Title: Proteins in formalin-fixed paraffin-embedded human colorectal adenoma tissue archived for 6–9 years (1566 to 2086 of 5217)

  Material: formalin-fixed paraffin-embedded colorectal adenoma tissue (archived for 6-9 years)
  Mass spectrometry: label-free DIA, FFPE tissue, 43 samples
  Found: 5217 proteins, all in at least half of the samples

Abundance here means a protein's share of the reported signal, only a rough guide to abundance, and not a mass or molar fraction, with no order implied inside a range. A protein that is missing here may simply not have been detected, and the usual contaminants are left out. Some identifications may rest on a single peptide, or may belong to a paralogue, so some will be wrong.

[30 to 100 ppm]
  A1BG
  ABCE1
  ABHD16A
  ABLIM1
  ACAD8
  ACADSB
  ACLY
  ACOT9
  ACP2
  ACSF2
  ACSM3
  ACTL6A
  ADAR
  ADK
  AGPAT5
  AHCYL2
  AK4
  AKAP1
  AKR1B1
  ALDH1L1
  ALG5
  ANP32E
  ANXA13
  AP1G1
  AP1M2
  AP2A1
  AP3B1
  AP3S1
  API5
  APOBR
  APOOL
  ARF6
  ARFGAP3
  ARHGAP17
  ARHGAP18
  ARHGAP45
  ARL1
  ARMC10
  ATG3
  ATG9A
  ATP1B3
  ATP6V1E1
  AZGP1
  AZU1
  B3GNT6
  B4E1Z4 Complement C2
  BAZ1B
  BCAS2
  BCL2L13
  BDH2
  BIN1
  BPNT1
  BPTF
  BTF3L4
  BZW2
  C11orf54
  C11orf98
  C1QC
  C4BPA
  C8orf82
  CAD
  CALU
  CAPN5
  CAPRIN1
  CARM1
  CARMIL1
  CASK
  CASP7
  CC2D1A
  CC2D1B
  CCDC6
  CCS
  CD151
  CD47
  CD59
  CD74
  CDC42EP5
  CDC5L
  CDK11B
  CHCHD1
  CHMP1B
  CHMP4C
  CIAPIN1
  CLIP2
  CLMN
  CNBP
  CNN3
  CNPY2
  COG5
  COL12A1
  COLGALT1
  COPS4
  COPS8
  COX17
  COX20
  COX7B
  CPT2
  CPVL
  CRYL1
  CSNK2A1
  CTBP2
  CZIB
  DCTN3
  DCTN6
  DDX19A
  DDX23
  DDX27
  DDX42
  DECR2
  DEFA6
  DERA
  DGLUCY
  DHRS4
  DIS3
  DKC1
  DNAJA2
  DNAJC19
  DNAJC3
  DNASE2
  DPT
  DPYSL3
  DRAP1
  DRG1
  DTYMK
  DUSP3
  DVL2
  EBNA1BP2
  ECPAS
  EEA1
  EEF1E1
  EHD1
  EHHADH
  EIF1AY
  EIF2B4
  EIF3L
  EIF4E
  ELANE
  ELP4
  EMC2
  ENDOD1
  ENTPD1
  ENTPD5
  EPS15L1
  ERMP1
  ETF1
  EXOC2
  EXOSC6
  FAM3C
  FAM83H
  FAM98A
  FAM98B
  FBH1
  FBLIM1
  FDXR
  FKBP9
  FLOT1
  FLOT2
  FMNL2
  FMOD
  FSCN1
  FUT8
  GADD45GIP1
  GALK2
  GALNT12
  GALNT4
  GCLM
  GGCT
  GHITM
  GLRX3
  GLRX5
  GLS
  GMFG
  GNAI2
  GNPDA1
  GNPNAT1
  GNS
  GOLGA2
  GPS1
  GRID2
  GRPEL1
  GSKIP
  GTF2F1
  GUSB
  GYG1
  H6PD
  HAGH
  HCFC1
  HDHD5
  HEBP2
  HIP1R
  HLA-DRA
  HM13
  HMBS
  HNRNPH2
  HPCAL1
  HSD17B8
  HSPH1
  HTRA2
  HUWE1
  IBA57
  IFI16
  IGBP1
  IGF2BP2
  IGHV3-23/IGHV3-30/IGHV3-30-5
  IGKV1-6/IGKV1-12/IGKV1-39/…
  IGKV2D-24/IGKV2-24
  IGLV3-19
  IMP3
  IMPDH1
  IPO7
  IRF2BP2
  ITPA
  JPT1
  K7EQZ3 Kunitz-type protease inhibitor 2
  KIAA1217
  KPNA3
  KRT7
  LAMTOR1
  LEMD2
  LGALS8
  LIMS1
  LMCD1
  LPCAT2
  LRP1
  LSM2
  LUC7L2
  LUC7L3
  MACF1
  MAP2K4
  MCCC1
  MCCC2
  MCM3
  MCM6
  ME1
  MECP2
  MET
  MIA3
  MICAL1
  MIEN1
  MISP3
  MLH1
  MNDA
  MROH9
  MRPL11
  MRPL13
  MRPL14
  MRPL18
  MRPL2
  MRPL20
  MRPL21
  MRPL38
  MRPL39
  MRPL4
  MRPL41
  MRPL43
  MRPL45
  MRPL53
  MRPS22
  MRPS28
  MRPS34
  MRPS7
  MRTO4
  MTA2
  MTAP
  MTHFD1L
  MTPN
  MTREX
  MTX1
  MUC4
  MVB12A
  MVD
  MYBBP1A
  MYCBP
  MYDGF
  MYH10
  MYO1E
  MYO6
  NACC1
  NAGA
  NAPG
  NAT10
  NAXD
  NAXE
  NCKAP1
  NCOA5
  NDUFA12
  NDUFA8
  NDUFAF2
  NDUFB1
  NDUFB3
  NDUFB5
  NDUFS2
  NEBL
  NEK7
  NFU1
  NIPSNAP1
  NOLC1
  NOMO3/NOMO2
  NTPCR
  NUMB
  NUP35
  OCIAD2
  OCLN
  OPLAH
  ORM1
  OSBP
  OSGEP
  OSTF1
  OXCT1
  OXNAD1
  PACSIN2
  PAIP1
  PAK2
  PALLD
  PAPSS2
  PARP4
  PARVA
  PBLD
  PCBD2
  PCYT2
  PDLIM7
  PEPD
  PFAS
  PFKFB2
  PGAM5
  PGM3
  PHGDH
  PIN4
  PITPNB
  PIWIL2
  PLAA
  PLD3
  PLPBP
  PLXNB2
  PNPO
  POLR1A
  POLR1C
  POLR2E
  POSTN
  PPCS
  PPP1R12A
  PPP4C
  PPT1
  PRAF2
  PREB
  PRKACB
  PRKAG1
  PRPF40A
  PRPF6
  PRPSAP2
  PRRC1
  PSMB10
  PSMB3
  PSMB7
  PSMC5
  PSMD10
  PSMD2
  PSMD3
  PSMD6
  PSMD8
  PSMD9
  PTBP3
  PTPA
  PTPN11
  PUF60
  PURA
  QDPR
  QPCTL
  QSOX1
  RAB1B
  RAB25
  RAB27A
  RAB4A
  RABAC1
  RABIF
  RABL6
  RAD50
  RALA
  RANBP2
  RANGAP1
  RBBP9
  RBM10
  RBM12
  RBM3
  RBM47
  RCC1
  RDH13
  REEP5
  REG1A
  REXO2
  RFC2
  RFT1
  RHOG
  RHOT2
  RNF114
  RNPS1
  ROCK2
  RPA2
  RPL37A
  RPS29
  RPS6KA1
  RRAS2
  S100A14
  SAFB
  SAFB2
  SARS1
  SARS2
  SCAMP3
  SCFD1
  SDCBP
  SEC11A
  SEC24A
  SELENOF
  SENP3
  SEPHS1
  SEPTIN11
  SERPINB9
  SERPINC1
  SF3A2
  SF3A3
  SFXN2
  SGTA
  SH3BGRL2
  SH3BP1
  SH3GL1
  SHMT1
  SIPA1
  SIRT5
  SKIC2
  SLC25A20
  SLC25A46
  SLC2A1
  SLC35B2
  SLC3A2
  SLC67A1
  SMARCC2
  SMARCE1
  SMU1
  SNRNP40
  SNRPB2
  SNW1
  SNX1
  SNX3
  SNX9
  SPINK1
  SPINK4
  SPINT1
  SPTLC1
  SRM
  SRP9
  SRPRA
  SRSF5
  ST6GALNAC1
  STAU1
  STIM1
  STOM
  STRN4
  STX4
  STXBP2
  STYXL2
  SUCLA2
  SUGT1
  SUPT16H
  TBCB
  TEX264
  TFF1
  THEM6
  THY1
  TIA1
  TICAM2/TMED7
  TIMM44
  TIMM8B
  TM9SF2
  TMCO1
  TMED2
  TMED5
  TMEM192
  TMEM230
  TMEM238
  TMEM30B
  TMEM87A
  TMOD3
  TNPO1
  TOR1AIP1
  TP53BP1
  TP53I3
  TPMT
  TPP2
  TPR
  TRA2A
  TRAPPC3
  TRIM2
  TRMT10C
  TRMT112
  TSFM
  TSN
  TUBB2A
  TUBG1
  UBA3
  UBR4
  UBXN1
  UBXN4
  UMPS
  UQCR10
  UQCRQ
  UROD
  USP10
  USP14
  USP7
  VAMP3
  VPS25
  VPS4A
  VWA5A
  WARS1
  WBP11
  WDR43
  WDR77
  XRN2
  YES1
  ZC3H15
  ZNF326